**CTHT_0014530, ATP-dependent 6-phosphofructokinase in Chaetomium thermophilum**

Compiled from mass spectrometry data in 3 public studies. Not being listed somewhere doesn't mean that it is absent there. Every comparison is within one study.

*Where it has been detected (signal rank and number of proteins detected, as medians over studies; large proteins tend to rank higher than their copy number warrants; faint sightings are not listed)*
mycelium | rank 310 of 3700 (1 study)
cultured cells | rank 580 of 5000 (1 study)

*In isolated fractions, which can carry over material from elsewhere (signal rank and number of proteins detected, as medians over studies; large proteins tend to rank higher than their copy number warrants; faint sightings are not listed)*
cultured cells, high-molecular-weight SEC fractions | rank 220 of 3000 (1 study)